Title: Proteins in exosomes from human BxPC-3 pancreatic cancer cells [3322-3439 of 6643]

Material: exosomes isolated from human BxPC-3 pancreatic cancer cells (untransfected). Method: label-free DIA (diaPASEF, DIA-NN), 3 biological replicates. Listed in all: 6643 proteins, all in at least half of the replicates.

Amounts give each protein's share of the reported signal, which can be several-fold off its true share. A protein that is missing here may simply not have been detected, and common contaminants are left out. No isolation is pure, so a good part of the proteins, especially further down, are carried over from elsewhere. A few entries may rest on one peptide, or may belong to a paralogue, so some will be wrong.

{"gene name": "HINT2", "accession": "Q9BX68", "protein": "Adenosine 5'-monophosphoramidase HINT2", "abundance (ppm)": 37, "usual location": "mitochondrion"}
{"gene name": "ZC3H15", "accession": "Q8WU90", "protein": "Zinc finger CCCH domain-containing protein 15", "abundance (ppm)": 37, "usual location": "cytoplasm and nucleus"}
{"gene name": "PITPNA", "accession": "Q00169", "protein": "Phosphatidylinositol transfer protein alpha isoform", "abundance (ppm)": 37, "usual location": "cytoplasm and nucleus"}
{"gene name": "FBXO4", "accession": "Q9UKT5", "protein": "F-box only protein 4", "abundance (ppm)": 37, "usual location": "cytoplasm"}
{"gene name": "PKP4", "accession": "Q99569", "protein": "Plakophilin-4", "abundance (ppm)": 37, "usual location": "cell junction and desmosome"}
{"gene name": "LRBA", "accession": "P50851", "protein": "Lipopolysaccharide-responsive and beige-like anchor protein", "abundance (ppm)": 37, "usual location": "cell membrane and endoplasmic reticulum"}
{"gene name": "IFT25", "accession": "Q9Y547", "protein": "Intraflagellar transport protein 25 homolog", "abundance (ppm)": 37, "usual location": "cell projection and cilium"}
{"gene name": "GCSH", "accession": "P23434", "protein": "Glycine cleavage system H protein, mitochondrial", "abundance (ppm)": 37, "usual location": "mitochondrion"}
{"gene name": "DDX49", "accession": "Q9Y6V7", "protein": "Probable ATP-dependent RNA helicase DDX49", "abundance (ppm)": 37, "usual location": "nucleus and nucleolus"}
{"gene name": "LMNB2", "accession": "Q03252", "protein": "Lamin-B2", "abundance (ppm)": 37, "usual location": "nucleus"}
{"gene name": "NUP88", "accession": "Q99567", "protein": "Nuclear pore complex protein Nup88", "abundance (ppm)": 37, "usual location": "nucleus and nuclear pore complex"}
{"gene name": "ZNF107", "accession": "C9JSF9", "protein": "Zinc finger protein 107", "abundance (ppm)": 37, "usual location": ""}
{"gene name": "NDC1", "accession": "Q9BTX1", "protein": "Nucleoporin NDC1", "abundance (ppm)": 37, "usual location": "nucleus and nuclear pore complex"}
{"gene name": "MED23", "accession": "Q9ULK4", "protein": "Mediator of RNA polymerase II transcription subunit 23", "abundance (ppm)": 37, "usual location": "nucleus"}
{"gene name": "LY9", "accession": "A0A0C4DFU4", "protein": "Lymphocyte antigen 9", "abundance (ppm)": 37, "usual location": ""}
{"gene name": "THEM6", "accession": "Q8WUY1", "protein": "Protein THEM6", "abundance (ppm)": 37, "usual location": "secreted"}
{"gene name": "GSS", "accession": "P48637", "protein": "Glutathione synthetase", "abundance (ppm)": 37, "usual location": ""}
{"gene name": "HIBADH", "accession": "P31937", "protein": "3-hydroxyisobutyrate dehydrogenase, mitochondrial", "abundance (ppm)": 37, "usual location": "mitochondrion"}
{"gene name": "HS2ST1", "accession": "Q7LGA3", "protein": "Heparan sulfate 2-O-sulfotransferase 1", "abundance (ppm)": 37, "usual location": "Golgi"}
{"gene name": "IFIT3", "accession": "O14879", "protein": "Interferon-induced protein with tetratricopeptide repeats 3", "abundance (ppm)": 37, "usual location": "cytoplasm and mitochondrion"}
{"gene name": "MTMR6", "accession": "Q9Y217", "protein": "Phosphatidylinositol-3,5-bisphosphate 3-phosphatase MTMR6", "abundance (ppm)": 37, "usual location": "cytoplasm and endoplasmic reticulum"}
{"gene name": "TGFBR3", "accession": "Q03167", "protein": "Transforming growth factor beta receptor type 3", "abundance (ppm)": 37, "usual location": "cell membrane and secreted"}
{"gene name": "MCCC2", "accession": "Q9HCC0", "protein": "Methylcrotonoyl-CoA carboxylase beta chain, mitochondrial", "abundance (ppm)": 37, "usual location": "mitochondrion"}
{"gene name": "FABP1", "accession": "P07148", "protein": "Fatty acid-binding protein, liver", "abundance (ppm)": 37, "usual location": "cytoplasm"}
{"gene name": "ZNF622", "accession": "Q969S3", "protein": "Cytoplasmic 60S subunit biogenesis factor ZNF622", "abundance (ppm)": 37, "usual location": "cytoplasm and nucleus"}
{"gene name": "ZMYM3", "accession": "Q14202", "protein": "Zinc finger MYM-type protein 3", "abundance (ppm)": 37, "usual location": "nucleus"}
{"gene name": "ACYP1", "accession": "P07311", "protein": "Acylphosphatase-1", "abundance (ppm)": 37, "usual location": ""}
{"gene name": "CDC40", "accession": "O60508", "protein": "Pre-mRNA-processing factor 17", "abundance (ppm)": 37, "usual location": "nucleus"}
{"gene name": "EXOSC6", "accession": "Q5RKV6", "protein": "Exosome complex component MTR3", "abundance (ppm)": 37, "usual location": "cytoplasm and nucleus"}
{"gene name": "LDAH", "accession": "Q9H6V9", "protein": "Lipid droplet-associated hydrolase", "abundance (ppm)": 37, "usual location": "lipid droplet and endoplasmic reticulum"}
{"gene name": "LDHAL6B", "accession": "Q9BYZ2", "protein": "L-lactate dehydrogenase A-like 6B", "abundance (ppm)": 37, "usual location": ""}
{"gene name": "WDR13", "accession": "Q9H1Z4", "protein": "WD repeat-containing protein 13", "abundance (ppm)": 37, "usual location": "nucleus"}
{"gene name": "VPS53", "accession": "Q5VIR6", "protein": "Vacuolar protein sorting-associated protein 53 homolog", "abundance (ppm)": 37, "usual location": "Golgi and endosome membrane"}
{"gene name": "PRKRA", "accession": "O75569", "protein": "Interferon-inducible double-stranded RNA-dependent protein kinase activator A", "abundance (ppm)": 37, "usual location": "cytoplasm and perinuclear region"}
{"gene name": "YES1", "accession": "P07947", "protein": "Tyrosine-protein kinase Yes", "abundance (ppm)": 37, "usual location": "cell membrane and cytoplasm"}
{"gene name": "ZFYVE26", "accession": "A0A7I2V577", "protein": "Zinc finger FYVE-type containing 26", "abundance (ppm)": 37, "usual location": ""}
{"gene name": "CMTR1", "accession": "Q8N1G2", "protein": "Cap-specific mRNA (nucleoside-2'-O-)-methyltransferase 1", "abundance (ppm)": 37, "usual location": "nucleus"}
{"gene name": "GLTP", "accession": "Q9NZD2", "protein": "Glycolipid transfer protein", "abundance (ppm)": 37, "usual location": "cytoplasm"}
{"gene name": "CHD1L", "accession": "Q86WJ1", "protein": "Chromodomain-helicase-DNA-binding protein 1-like", "abundance (ppm)": 37, "usual location": "nucleus and chromosome"}
{"gene name": "LPP", "accession": "Q93052", "protein": "Lipoma-preferred partner", "abundance (ppm)": 37, "usual location": "nucleus and cytoplasm"}
{"gene name": "CDC73", "accession": "Q6P1J9", "protein": "Parafibromin", "abundance (ppm)": 37, "usual location": "nucleus"}
{"gene name": "SH3PXD2B", "accession": "A1X283", "protein": "SH3 and PX domain-containing protein 2B", "abundance (ppm)": 37, "usual location": "cytoplasm and cell projection"}
{"gene name": "KIFC3", "accession": "Q9BVG8", "protein": "Kinesin-like protein KIFC3", "abundance (ppm)": 37, "usual location": "cell junction and adherens junction"}
{"gene name": "DCUN1D5", "accession": "Q9BTE7", "protein": "DCN1-like protein 5", "abundance (ppm)": 36, "usual location": "nucleus and cytoplasm"}
{"gene name": "NPM3", "accession": "O75607", "protein": "Nucleoplasmin-3", "abundance (ppm)": 36, "usual location": "nucleus and nucleolus"}
{"gene name": "ERCC3", "accession": "P19447", "protein": "General transcription and DNA repair factor IIH helicase/translocase subunit XPB", "abundance (ppm)": 36, "usual location": "nucleus"}
{"gene name": "GALT", "accession": "P07902", "protein": "Galactose-1-phosphate uridylyltransferase", "abundance (ppm)": 36, "usual location": ""}
{"gene name": "RMC1", "accession": "Q96DM3", "protein": "Regulator of MON1-CCZ1 complex", "abundance (ppm)": 36, "usual location": "lysosome and late endosome membrane"}
{"gene name": "TOM1L1", "accession": "O75674", "protein": "TOM1-like protein 1", "abundance (ppm)": 36, "usual location": "Golgi and endosome membrane"}
{"gene name": "ASPH", "accession": "Q12797", "protein": "Aspartyl/asparaginyl beta-hydroxylase", "abundance (ppm)": 36, "usual location": "endoplasmic reticulum and sarcoplasmic reticulum membrane"}
{"gene name": "UBE2R2", "accession": "Q712K3", "protein": "Ubiquitin-conjugating enzyme E2 R2", "abundance (ppm)": 36, "usual location": ""}
{"gene name": "RSF1", "accession": "Q96T23", "protein": "Remodeling and spacing factor 1", "abundance (ppm)": 36, "usual location": "nucleus"}
{"gene name": "CKS1B", "accession": "P61024", "protein": "Cyclin-dependent kinases regulatory subunit 1", "abundance (ppm)": 36, "usual location": ""}
{"gene name": "PALM2AKAP2", "accession": "Q9Y2D5", "protein": "PALM2-AKAP2 fusion protein", "abundance (ppm)": 36, "usual location": "apical cell membrane"}
{"gene name": "PACS1", "accession": "Q6VY07", "protein": "Phosphofurin acidic cluster sorting protein 1", "abundance (ppm)": 36, "usual location": "Golgi"}
{"gene name": "GPR108", "accession": "Q9NPR9", "protein": "Protein GPR108", "abundance (ppm)": 36, "usual location": "Golgi"}
{"gene name": "SPON2", "accession": "Q9BUD6", "protein": "Spondin-2", "abundance (ppm)": 36, "usual location": "secreted and extracellular space"}
{"gene name": "ACOT9", "accession": "Q9Y305", "protein": "Acyl-coenzyme A thioesterase 9, mitochondrial", "abundance (ppm)": 36, "usual location": "mitochondrion"}
{"gene name": "HGH1", "accession": "Q9BTY7", "protein": "Protein HGH1 homolog", "abundance (ppm)": 36, "usual location": ""}
{"gene name": "CD2BP2", "accession": "O95400", "protein": "CD2 antigen cytoplasmic tail-binding protein 2", "abundance (ppm)": 36, "usual location": "cytoplasm and nucleus"}
{"gene name": "CTU1", "accession": "Q7Z7A3", "protein": "Cytoplasmic tRNA 2-thiolation protein 1", "abundance (ppm)": 36, "usual location": "cytoplasm"}
{"gene name": "COG5", "accession": "Q9UP83", "protein": "Conserved oligomeric Golgi complex subunit 5", "abundance (ppm)": 36, "usual location": "cytoplasm and cytosol"}
{"gene name": "IL18", "accession": "Q14116", "protein": "Interleukin-18", "abundance (ppm)": 36, "usual location": "cytoplasm and cytosol"}
{"gene name": "PCOLCE", "accession": "Q15113", "protein": "Procollagen C-endopeptidase enhancer 1", "abundance (ppm)": 36, "usual location": "secreted"}
{"gene name": "MRPL40", "accession": "Q9NQ50", "protein": "Large ribosomal subunit protein mL40", "abundance (ppm)": 36, "usual location": "mitochondrion"}
{"gene name": "MMS19", "accession": "Q96T76", "protein": "MMS19 nucleotide excision repair protein homolog", "abundance (ppm)": 36, "usual location": "nucleus and cytoplasm"}
{"gene name": "PANK4", "accession": "Q9NVE7", "protein": "4'-phosphopantetheine phosphatase", "abundance (ppm)": 36, "usual location": "cytoplasm"}
{"gene name": "IRF8", "accession": "Q02556", "protein": "Interferon regulatory factor 8", "abundance (ppm)": 36, "usual location": "nucleus and cytoplasm"}
{"gene name": "SQLE", "accession": "Q14534", "protein": "Squalene monooxygenase", "abundance (ppm)": 36, "usual location": "microsome membrane and endoplasmic reticulum"}
{"gene name": "STX8", "accession": "Q9UNK0", "protein": "Syntaxin-8", "abundance (ppm)": 36, "usual location": "membrane"}
{"gene name": "PPIF", "accession": "P30405", "protein": "Peptidyl-prolyl cis-trans isomerase F, mitochondrial", "abundance (ppm)": 36, "usual location": "mitochondrion"}
{"gene name": "RMND5A", "accession": "Q9H871", "protein": "E3 ubiquitin-protein transferase RMND5A", "abundance (ppm)": 36, "usual location": "nucleus and nucleoplasm"}
{"gene name": "ENPP1", "accession": "P22413", "protein": "Ectonucleotide pyrophosphatase/phosphodiesterase family member 1", "abundance (ppm)": 36, "usual location": "cell membrane and basolateral cell membrane"}
{"gene name": "SNX4", "accession": "O95219", "protein": "Sorting nexin-4", "abundance (ppm)": 36, "usual location": "early endosome membrane"}
{"gene name": "CARMIL1", "accession": "Q5VZK9", "protein": "F-actin-uncapping protein LRRC16A", "abundance (ppm)": 36, "usual location": "cytoplasm and cytoskeleton"}
{"gene name": "WBP11", "accession": "Q9Y2W2", "protein": "WW domain-binding protein 11", "abundance (ppm)": 36, "usual location": "nucleus and cytoplasm"}
{"gene name": "MRPS31", "accession": "Q92665", "protein": "Small ribosomal subunit protein mS31", "abundance (ppm)": 36, "usual location": "mitochondrion"}
{"gene name": "ABCD1", "accession": "P33897", "protein": "ATP-binding cassette sub-family D member 1", "abundance (ppm)": 36, "usual location": "peroxisome and mitochondrion"}
{"gene name": "PAPOLA", "accession": "P51003", "protein": "Poly(A) polymerase alpha", "abundance (ppm)": 36, "usual location": "cytoplasm and nucleus"}
{"gene name": "TRIP6", "accession": "Q15654", "protein": "Thyroid receptor-interacting protein 6", "abundance (ppm)": 36, "usual location": "cytoplasm and cytoskeleton"}
{"gene name": "CETN2", "accession": "P41208", "protein": "Centrin-2", "abundance (ppm)": 36, "usual location": "cytoplasm and cytoskeleton"}
{"gene name": "ERI1", "accession": "Q8IV48", "protein": "3'-5' exoribonuclease 1", "abundance (ppm)": 36, "usual location": "cytoplasm and nucleus"}
{"gene name": "CRIP2", "accession": "P52943", "protein": "Cysteine-rich protein 2", "abundance (ppm)": 36, "usual location": ""}
{"gene name": "SULT1C4", "accession": "O75897", "protein": "Sulfotransferase 1C4", "abundance (ppm)": 36, "usual location": "cytoplasm and cytosol"}
{"gene name": "TRIP10", "accession": "Q15642", "protein": "Cdc42-interacting protein 4", "abundance (ppm)": 36, "usual location": "cytoplasm and cytoskeleton"}
{"gene name": "CREG1", "accession": "O75629", "protein": "Protein CREG1", "abundance (ppm)": 36, "usual location": "secreted"}
{"gene name": "ALDH3A2", "accession": "P51648", "protein": "Aldehyde dehydrogenase family 3 member A2", "abundance (ppm)": 36, "usual location": "microsome membrane and endoplasmic reticulum"}
{"gene name": "RNASEH2B", "accession": "Q5TBB1", "protein": "Ribonuclease H2 subunit B", "abundance (ppm)": 36, "usual location": "nucleus"}
{"gene name": "HDAC3", "accession": "O15379", "protein": "Histone deacetylase 3", "abundance (ppm)": 36, "usual location": "nucleus and chromosome"}
{"gene name": "GTF2H3", "accession": "Q13889", "protein": "General transcription factor IIH subunit 3", "abundance (ppm)": 36, "usual location": "nucleus"}
{"gene name": "TUBB2A", "accession": "Q13885", "protein": "Tubulin beta-2A chain", "abundance (ppm)": 36, "usual location": "cytoplasm and cytoskeleton"}
{"gene name": "SAP30BP", "accession": "Q9UHR5", "protein": "SAP30-binding protein", "abundance (ppm)": 36, "usual location": "nucleus"}
{"gene name": "UVRAG", "accession": "Q9P2Y5", "protein": "UV radiation resistance-associated gene protein", "abundance (ppm)": 36, "usual location": "late endosome and lysosome"}
{"gene name": "TEX264", "accession": "Q9Y6I9", "protein": "Testis-expressed protein 264", "abundance (ppm)": 36, "usual location": "endoplasmic reticulum and cytoplasmic vesicle"}
{"gene name": "PIK3CB", "accession": "P42338", "protein": "Phosphatidylinositol 4,5-bisphosphate 3-kinase catalytic subunit beta isoform", "abundance (ppm)": 36, "usual location": "cytoplasm and nucleus"}
{"gene name": "SERPINB10", "accession": "P48595", "protein": "Serpin B10", "abundance (ppm)": 36, "usual location": "nucleus and cytoplasm"}
{"gene name": "EPPK1", "accession": "P58107", "protein": "Epiplakin", "abundance (ppm)": 36, "usual location": "cytoplasm and cytoskeleton"}
{"gene name": "CEBPZ", "accession": "Q03701", "protein": "CCAAT/enhancer-binding protein zeta", "abundance (ppm)": 36, "usual location": "nucleus"}
{"gene name": "CDC20", "accession": "Q12834", "protein": "Cell division cycle protein 20 homolog", "abundance (ppm)": 36, "usual location": "cytoplasm and cytoskeleton"}
{"gene name": "TNFAIP8L2", "accession": "Q6P589", "protein": "Tumor necrosis factor alpha-induced protein 8-like protein 2", "abundance (ppm)": 36, "usual location": "cytoplasm and nucleus"}
{"gene name": "POLD3", "accession": "Q15054", "protein": "DNA polymerase delta subunit 3", "abundance (ppm)": 36, "usual location": "cytoplasm and nucleus"}
{"gene name": "TPBG", "accession": "Q13641", "protein": "Trophoblast glycoprotein", "abundance (ppm)": 36, "usual location": "cell membrane"}
{"gene name": "SBNO1", "accession": "A3KN83", "protein": "Protein strawberry notch homolog 1", "abundance (ppm)": 36, "usual location": "nucleus"}
{"gene name": "TPR", "accession": "P12270", "protein": "Nucleoprotein TPR", "abundance (ppm)": 36, "usual location": "nucleus and nuclear pore complex"}
{"gene name": "KYNU", "accession": "Q16719", "protein": "Kynureninase", "abundance (ppm)": 35, "usual location": "cytoplasm and cytosol"}
{"gene name": "COLEC10", "accession": "Q9Y6Z7", "protein": "Collectin-10", "abundance (ppm)": 35, "usual location": "secreted and Golgi"}
{"gene name": "ARSB", "accession": "P15848", "protein": "Arylsulfatase B", "abundance (ppm)": 35, "usual location": "lysosome and cell surface"}
{"gene name": "GEMIN4", "accession": "P57678", "protein": "Gem-associated protein 4", "abundance (ppm)": 35, "usual location": "cytoplasm and nucleus"}
{"gene name": "TACC3", "accession": "Q9Y6A5", "protein": "Transforming acidic coiled-coil-containing protein 3", "abundance (ppm)": 35, "usual location": "cytoplasm and cytoskeleton"}
{"gene name": "AQP1", "accession": "P29972", "protein": "Aquaporin-1", "abundance (ppm)": 35, "usual location": "cell membrane"}
{"gene name": "CCDC47", "accession": "Q96A33", "protein": "PAT complex subunit CCDC47", "abundance (ppm)": 35, "usual location": "endoplasmic reticulum and rough endoplasmic reticulum membrane"}
{"gene name": "NKRF", "accession": "O15226", "protein": "NF-kappa-B-repressing factor", "abundance (ppm)": 35, "usual location": "nucleus and nucleolus"}
{"gene name": "ANKRD54", "accession": "Q6NXT1", "protein": "Ankyrin repeat domain-containing protein 54", "abundance (ppm)": 35, "usual location": "nucleus and cytoplasm"}
{"gene name": "SCD", "accession": "O00767", "protein": "Stearoyl-CoA desaturase", "abundance (ppm)": 35, "usual location": "endoplasmic reticulum"}
{"gene name": "ATM", "accession": "Q13315", "protein": "Serine-protein kinase ATM", "abundance (ppm)": 35, "usual location": "nucleus and cytoplasmic vesicle"}
{"gene name": "TSC2", "accession": "P49815", "protein": "Tuberin", "abundance (ppm)": 35, "usual location": "lysosome and cytoplasm"}
{"gene name": "HDHD2", "accession": "Q9H0R4", "protein": "Haloacid dehalogenase-like hydrolase domain-containing protein 2", "abundance (ppm)": 35, "usual location": ""}
{"gene name": "OAS3", "accession": "Q9Y6K5", "protein": "2'-5'-oligoadenylate synthase 3", "abundance (ppm)": 35, "usual location": "cytoplasm and nucleus"}